# MIX23 (Protein MIX23), Homo sapiens (entries 1 to 250 of 752)

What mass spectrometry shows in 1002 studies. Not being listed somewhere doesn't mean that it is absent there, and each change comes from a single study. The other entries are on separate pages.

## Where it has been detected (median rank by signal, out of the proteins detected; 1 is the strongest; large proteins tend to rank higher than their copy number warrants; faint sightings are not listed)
  EBC-1 cells  no. 470 of 5000 (2 studies, 440 to 500)
  lymphoma cell lines  no. 700 of 9100 (1 study)
  Huh7 cells (Homo sapiens with Poliovirus)  no. 310 of 1800 (1 study)
  A431 cells  no. 690 of 7900 (3 studies, 560 to 1900)
  Huh7 cells (Homo sapiens with Dengue virus)  no. 370 of 1800 (1 study)
  HCC1937 cells  no. 560 of 4100 (1 study)
  Huh7 cells (Homo sapiens with Zika virus)  no. 380 of 1800 (1 study)
  blastocyst  no. 710 of 5800 (1 study)
  imBMEP-A cells  no. 560 of 3500 (1 study)
  induced hepatocytes  no. 760 of 5900 (1 study)
  bile duct  no. 690 of 4600 (1 study)
  SK-N-BE(2)-C cells  no. 700 of 4700 (1 study)
  MDA-MB-436 cells  no. 420 of 1600 (1 study)
  NIH:OVCAR-3 cells  no. 730 of 4900 (1 study)
  MDA-MB-415 cells  no. 690 of 4000 (1 study)
  cultured adipocytes  no. 850 of 6000 (1 study)
  2-cell embryo  no. 860 of 6100 (1 study)
  Huh-7 Lunet cells  no. 580 of 2700 (1 study)
  Huh7 cells (Homo sapiens with Severe acute respiratory syndrome coronavirus 2)  no. 870 of 5900 (2 studies, 710 to 1000)
  NUGC-4 cells  no. 550 of 2300 (1 study)
  prostate cancer organoids  no. 970 of 7100 (1 study)
  OVCAR-3 cells  no. 1000 of 7300 (3 studies, 460 to 1300)
  Huh7 cells  no. 1100 of 7000 (12 studies, middle half 890 to 1300)
  293T cells (Homo sapiens with Severe acute respiratory syndrome coronavirus 2)  no. 1100 of 7600 (1 study)
  H1975 cells  no. 720 of 3000 (1 study)
  AMO-1 cells  no. 830 of 3900 (2 studies, 720 to 940)
  H460 cells  no. 910 of 4800 (2 studies, 610 to 1200)
  HK-2 cells  no. 900 of 4600 (2 studies, 810 to 990)
  RH36 cells  no. 870 of 4300 (1 study)
  leukemic stem/progenitor cells  no. 1200 of 7800 (1 study)
  Huh7 cells (Homo sapiens with SARS coronavirus)  no. 1100 of 6500 (1 study)
  MKN45 cells  no. 690 of 2400 (1 study)
  prostate cancer cells  no. 1300 of 8400 (2 studies)
  HMEC-1 cells  no. 850 of 3300 (1 study)
  HEK293T cells (Homo sapiens with Severe acute respiratory syndrome coronavirus 2)  no. 1100 of 5200 (1 study)
  pancreatic cancer cell lines  no. 880 of 3500 (1 study)
  143B cells  no. 1000 of 4500 (1 study)
  mobilized peripheral blood CD34+ cells  no. 1400 of 8300 (1 study)
  HL-60 cells  no. 1000 of 4600 (6 studies, 480 to 2800)
  A549-ACE2 cells (Homo sapiens with Severe acute respiratory syndrome-related coronavirus)  no. 1100 of 5700 (1 study)
  iPSC-derived cardiomyocytes  no. 1200 of 6100 (6 studies, 850 to 3000)
  hematopoietic stem cells  no. 890 of 3500 (1 study)
  primary hepatocytes  no. 1100 of 4900 (3 studies, 950 to 1400)
  left ventricle  no. 1100 of 5000 (5 studies, 960 to 1800)
  Huh7 xenograft tumor (Homo sapiens with Mus musculus)  no. 1000 of 4400 (1 study)
  Hep3B2.1-7 cells  no. 1300 of 6600 (1 study)
  Flp-In 293 cells  no. 1400 of 7700 (1 study)
  Panc-1 cells  no. 1200 of 5900 (7 studies, 750 to 3400)
  right atrium  no. 1200 of 5200 (2 studies, 1100 to 1200)
  MOLM-13 cells  no. 1200 of 5800 (3 studies, 460 to 2300)
  iPSC-derived cardiomyocyte differentiation culture  no. 1100 of 4400 (1 study)
  jejunal enterocytes  no. 1300 of 6200 (1 study)
  HD-MB03 cells  no. 1100 of 4300 (2 studies, 960 to 1200)
  VL-17A cells  no. 1300 of 6100 (1 study)
  HT-29 cells  no. 1400 of 7500 (5 studies, 1200 to 2300)
  293T cells  no. 1200 of 5400 (2 studies, 1100 to 1300)
  A2780 cells  no. 1300 of 6100 (4 studies, 700 to 2100)
  HepAD38 cells  no. 1100 of 4400 (1 study)
  germinal vesicle oocytes  no. 1300 of 6000 (1 study)
  NT2 cells  no. 1300 of 6100 (2 studies, 1000 to 1600)
  sperm  no. 1200 of 5000 (3 studies, 1000 to 4000)
  LP-1 cells  no. 1600 of 8100 (1 study)
  amniotic fluid cells  no. 900 of 2700 (1 study)
  SGBS preadipocytes  no. 890 of 2600 (1 study)
  OPM-2 cells  no. 1600 of 8100 (1 study)
  U1 cells (Homo sapiens with Human immunodeficiency virus 1)  no. 1400 of 6400 (1 study)
  CuFi-5 cells  no. 1100 of 3700 (1 study)
  BeWo b30 cells  no. 1100 of 4000 (1 study)
  RD cells  no. 1600 of 7700 (2 studies, 1200 to 1900)
  OV231 cells  no. 1500 of 7200 (1 study)
  left atrium  no. 1300 of 5300 (1 study)
  OMM2.5 cells  no. 1000 of 3400 (1 study)
  SF188 cells  no. 950 of 2800 (1 study)
  PLB-985 cells  no. 1400 of 5900 (1 study)
  telencephalic organoids  no. 1400 of 5900 (1 study)
  HEL92.1.7 cells  no. 1400 of 5800 (1 study)
  neuroblastoma cells  no. 1100 of 3800 (1 study)
  colon cancer cells  no. 1500 of 6100 (1 study)
  BT-20 cells  no. 1400 of 6000 (2 studies, 680 to 2200)
  PANC-1 and stellate cell co-culture  no. 880 of 2200 (1 study)
  A431/CCKBR cells  no. 1100 of 3500 (1 study)
  hepatocyte-like cells  no. 1100 of 3300 (1 study)
  HSC-6 cells  no. 1100 of 3200 (1 study)
  mammary xenograft tumor (Homo sapiens with Mus musculus)  no. 1700 of 8100 (1 study)
  hepatocyte spheroids  no. 1100 of 3200 (3 studies, 1100 to 2200)
  1411H cells  no. 870 of 2100 (1 study)
  HaCaT cells  no. 1300 of 4900 (6 studies, 650 to 2600)
  HEL cells  no. 1400 of 5500 (1 study)
  peripheral blood leukocytes  no. 1200 of 4100 (1 study)
  HaCaT cells (Homo sapiens with Human alphaherpesvirus 1)  no. 1500 of 5800 (1 study)
  A549-ACE2 cells (Homo sapiens with Severe acute respiratory syndrome coronavirus 2)  no. 1400 of 5400 (2 studies, 1100 to 1800)
  neural progenitor cells  no. 1700 of 7300 (3 studies, 720 to 3100)
  induced pluripotent stem cells  no. 1700 of 7200 (19 studies, middle half 1300 to 2400)
  Kasumi-1 cells  no. 1300 of 4500 (3 studies, 1200 to 2100)
  low-grade serous ovarian carcinoma cell lines  no. 1500 of 5500 (1 study)
  H9 embryonic stem cells  no. 1300 of 4600 (1 study)
  kidney organoids  no. 1200 of 3800 (2 studies, 1100 to 1400)
  NB1 cells  no. 1800 of 8300 (2 studies, 1600 to 2000)
  Ramos cells  no. 1300 of 4500 (5 studies, 870 to 1700)
  Huh7 cells (Homo sapiens with MERS coronavirus)  no. 1700 of 6900 (1 study)
  H4 neuroglioma cells  no. 1200 of 3500 (1 study)
  SEM cells  no. 1800 of 8100 (1 study)
  Jurkat cells  no. 1600 of 6300 (16 studies, middle half 1200 to 2300)
  MelJuSo cells  no. 1400 of 5000 (2 studies, 1300 to 1600)
  JHOC-5 cells  no. 1700 of 6900 (2 studies, 1500 to 1900)
  embryonic stem cells  no. 1700 of 7100 (6 studies, 610 to 3000)
  JeKo-1 cells  no. 1500 of 5500 (1 study)
  Expi293F cells  no. 1200 of 3400 (1 study)
  A549-ACE2 cells  no. 1500 of 5400 (2 studies, 1200 to 1800)
  gastric cancer cell lines  no. 1800 of 7500 (1 study)
  peripheral blood AML blasts  no. 1600 of 5500 (1 study)
  coronary artery endothelial cells  no. 1300 of 3900 (4 studies, 1200 to 2200)
  LM3 cells  no. 1500 of 5300 (1 study)
  HK-2 cells (Homo sapiens with Severe acute respiratory syndrome coronavirus 2)  no. 1400 of 4300 (1 study)
  HAP1 cells  no. 1800 of 7000 (11 studies, middle half 1500 to 2700)
  RPMI-8226 cells  no. 1700 of 6200 (2 studies, 850 to 2500)
  AML cells  no. 1600 of 5800 (4 studies, 600 to 2400)
  bone marrow mesenchymal progenitor cells  no. 1200 of 3500 (1 study)
  LS180 cells  no. 2200 of 11000 (1 study)
  colon organoids  no. 1500 of 4800 (2 studies, 750 to 2200)
  MM6 cells  no. 1600 of 5900 (1 study)
  HEK293 cells  no. 1700 of 6400 (37 studies, middle half 1400 to 2400)
  pluripotent stem cells  no. 1600 of 5600 (1 study)
  muscle-tendon tissue  no. 1200 of 3000 (1 study)
  SW480 cells  no. 1800 of 7400 (6 studies, 1500 to 2800)
  H441 cells  no. 1900 of 7600 (3 studies, 1700 to 2100)
  UM-UC-3 cells  no. 1400 of 4100 (2 studies, 1100 to 1600)
  Panc 10.05 cells  no. 1600 of 5500 (1 study)
  HepG2 cells  no. 1700 of 6000 (20 studies, middle half 1100 to 1900)
  NCI-H292 cells  no. 1700 of 6000 (1 study)
  HCT-15 cells  no. 1700 of 5900 (2 studies, 840 to 2500)
  granulosa cells  no. 1400 of 4000 (4 studies, 1200 to 2800)
  SIG-M5 cells  no. 1700 of 5800 (1 study)
  N/TERT-1 keratinocytes  no. 1800 of 6900 (1 study)
  SUP-T1 cells  no. 1100 of 2700 (2 studies, 780 to 1500)
  peripheral blood leukemia cells  no. 1600 of 5600 (3 studies, 1500 to 1700)
  Caco-2 cells (Homo sapiens with Severe acute respiratory syndrome coronavirus 2)  no. 1600 of 5100 (4 studies, 1200 to 2300)
  Caco-2 cells  no. 1500 of 4900 (6 studies, 620 to 2700)
  melanoma  no. 1900 of 7300 (3 studies, 750 to 2800)
  MV4-11 cells  no. 1800 of 6700 (5 studies, 1600 to 2700)
  SK-BR-3 cells  no. 1600 of 5600 (3 studies, 850 to 3700)
  heart  no. 1200 of 2800 (5 studies, 190 to 2700)
  CCRF-CEM cells  no. 1300 of 3600 (1 study)
  NT2-D1 cells  no. 1500 of 4800 (1 study)
  Calu-3 cells  no. 1900 of 7400 (2 studies, 1300 to 2500)
  LNCaP cells  no. 1700 of 6000 (7 studies, 800 to 2600)
  SCC-25 cells  no. 1300 of 3300 (1 study)
  bone marrow leukemic blasts  no. 1000 of 2200 (1 study)
  proximal tubular epithelial cells  no. 1800 of 6400 (1 study)
  HMC3 cells  no. 2000 of 8100 (2 studies, 1000 to 3000)
  HEK293T cells  no. 1600 of 5400 (36 studies, middle half 1300 to 2400)
  CaOV3 cells  no. 1600 of 5000 (1 study)
  double-positive cells  no. 1700 of 5800 (1 study)
  heart left ventricle  no. 1500 of 4300 (4 studies, 740 to 1800)
  keratinocytes  no. 1500 of 4200 (5 studies, 1200 to 2800)
  PC-3 cells  no. 1700 of 6000 (8 studies, middle half 1600 to 2400)
  endometrium  no. 1400 of 4000 (1 study)
  colorectal adenoma  no. 1600 of 5200 (2 studies, 1100 to 2100)
  HSMM-C3 cells  no. 1400 of 4100 (1 study)
  THP-1 cells  no. 1700 of 5900 (11 studies, middle half 1500 to 2300)
  VCaP cells  no. 1800 of 6300 (2 studies, 1000 to 2600)
  cardiac endothelial cells  no. 2100 of 8400 (1 study)
  Merkel cell carcinoma xenograft tumor (Homo sapiens with Mus musculus)  no. 2300 of 11000 (1 study)
  neural stem cells  no. 2100 of 8400 (2 studies)
  MM.1S cells  no. 1700 of 5600 (8 studies, middle half 1500 to 2000)
  C3A cells  no. 1300 of 3400 (1 study)
  synovial membrane  no. 1900 of 7000 (1 study)
  brain endothelial cells  no. 2100 of 8500 (1 study)
  patient-derived glioblastoma cells  no. 1500 of 4100 (1 study)
  lentoid bodies  no. 2100 of 8700 (1 study)
  ChiPS4 cells  no. 1400 of 3900 (1 study)
  KG-1 cells  no. 1800 of 6000 (1 study)
  OVSAHO cells  no. 1600 of 5000 (1 study)
  SiHa cells (Homo sapiens with Human papillomavirus type 16)  no. 1500 of 3900 (1 study)
  HPAF-II cells  no. 1200 of 2700 (3 studies, 570 to 1400)
  liver  no. 1600 of 4800 (16 studies, middle half 1300 to 1900)
  BE(2)-C cells  no. 1700 of 5400 (2 studies, 1600 to 1800)
  Calu-3 cells (Homo sapiens with Severe acute respiratory syndrome coronavirus 2)  no. 2000 of 7400 (4 studies, 1400 to 4200)
  skeletal muscle  no. 1200 of 2400 (6 studies, 770 to 2900)
  interventricular septum  no. 1700 of 5400 (1 study)
  MCF7 and T47D cells  no. 2000 of 7400 (1 study)
  intestinal epithelial cell monolayers  no. 1800 of 5500 (1 study)
  enteroids  no. 1900 of 6300 (1 study)
  A375 cells  no. 1800 of 6000 (12 studies, middle half 1400 to 2600)
  T24 cells  no. 1600 of 4400 (4 studies, 1300 to 3200)
  breast cell lines  no. 1200 of 2300 (1 study)
  ES-2 cells  no. 1700 of 4800 (1 study)
  SW620 cells  no. 1900 of 6500 (5 studies, 1000 to 3000)
  stem cell-derived islets  no. 1600 of 4700 (1 study)
  naive T cells  no. 1800 of 5400 (1 study)
  glioblastoma primary cells  no. 1300 of 3200 (1 study)
  aortic smooth muscle cells  no. 1700 of 5300 (1 study)
  chronic lymphocytic leukemia cells  no. 1500 of 3800 (3 studies, 1200 to 1600)
  OCI-AML2 cells  no. 1700 of 5200 (2 studies, 1400 to 2100)
  LGG275 astrocytoma cells  no. 1800 of 5300 (1 study)
  memory T cells  no. 1800 of 5500 (1 study)
  acute myeloid leukemia cells  no. 1600 of 4300 (1 study)
  JJN-3 cells  no. 2200 of 8400 (1 study)
  CD4+ T cells  no. 2100 of 7700 (2 studies, 1300 to 3000)
  PL-21 cells  no. 1800 of 5700 (1 study)
  retinal pigment epithelium  no. 2000 of 7100 (1 study)
  IMR-32 cells  no. 1400 of 3200 (1 study)
  OCI-Ly1 cells  no. 2200 of 7900 (1 study)
  neurons  no. 1800 of 5800 (1 study)
  blood outgrowth endothelial cells  no. 2200 of 8300 (1 study)
  hepatocytes  no. 1500 of 3500 (7 studies, 1000 to 2100)
  cardiac organoids  no. 1800 of 5200 (2 studies, 1500 to 2000)
  liver endothelial cells  no. 2200 of 8400 (1 study)
  placenta  no. 1100 of 2100 (2 studies, 950 to 1300)
  HEK293A cells  no. 1600 of 4400 (1 study)
  pancreatic ductal adenocarcinoma xenograft (Homo sapiens with Mus musculus)  no. 1300 of 2800 (1 study)
  frontal cortex  no. 1800 of 5500 (2 studies, 1700 to 1900)
  Mono-Mac-6 cells  no. 1900 of 6000 (1 study)
  Ewing sarcoma cells  no. 2100 of 7300 (1 study)
  endothelial colony forming cells  no. 2200 of 8300 (1 study)
  astrocytes (Homo sapiens with Human immunodeficiency virus 1 with Severe acute respiratory syndrome coronavirus 2)  no. 1800 of 5600 (1 study)
  HT-1080 cells  no. 2000 of 6600 (4 studies, 1200 to 2800)
  internal thoracic artery endothelial cells  no. 1300 of 3000 (1 study)
  22Rv1 cells  no. 1800 of 5100 (9 studies, middle half 1500 to 2100)
  RPE-1 cells  no. 1700 of 4600 (1 study)
  lung endothelial cells  no. 2300 of 8500 (1 study)
  SaOS-2 cells  no. 1800 of 5400 (2 studies, 1000 to 2600)
  CD4+ CAR-T cells  no. 1800 of 5100 (1 study)
  BT-474 cells  no. 1900 of 6100 (3 studies, 1700 to 3500)
  trophectoderm-like cells  no. 2300 of 8600 (1 study)
  LX-2 cells  no. 2100 of 7300 (2 studies, 1800 to 2500)
  hepatic progenitor cells  no. 1500 of 3400 (1 study)
  CD4+CCR6+ T cells  no. 1800 of 5000 (1 study)
  HCT116 cells  no. 1800 of 4900 (33 studies, middle half 1500 to 2500)
  SKM-1 cells  no. 2000 of 6000 (1 study)
  SK-MEL-28 cells  no. 2100 of 7000 (2 studies, 1000 to 3200)
  HUVEC  no. 2000 of 6500 (5 studies, 1300 to 2300)
  H1792 cells  no. 1400 of 2900 (1 study)
  lung adenocarcinoma cells  no. 2100 of 7100 (2 studies, 700 to 3600)
  SET-2 cells  no. 1900 of 5900 (1 study)
  KYSE-270 cells  no. 2300 of 8300 (1 study)
  H4 cells  no. 1800 of 5100 (1 study)
  ovarian tumor  no. 2200 of 7300 (3 studies, 2000 to 2500)
  PEER cells  no. 1500 of 3400 (1 study)
  differentiated neural progenitor cells  no. 2000 of 5900 (1 study)
  urothelial tumoroids  no. 1600 of 3800 (1 study)
  microglia  no. 2200 of 7200 (1 study)
  NCI-H1975 cells  no. 2300 of 7900 (1 study)
  kidney endothelial cells  no. 2400 of 8500 (1 study)
  NB4 cells  no. 1800 of 4900 (2 studies, 1700 to 1900)
  OKF6/TERT1 cells  no. 1700 of 4100 (1 study)
  451Lu cells  no. 1600 of 4000 (1 study)
  MEG-01 cells  no. 2200 of 7300 (2 studies)
  intestinal organoid monolayers (Homo sapiens with microbial community)  no. 2000 of 6300 (1 study)
  jejunal enteroids  no. 2100 of 6700 (1 study)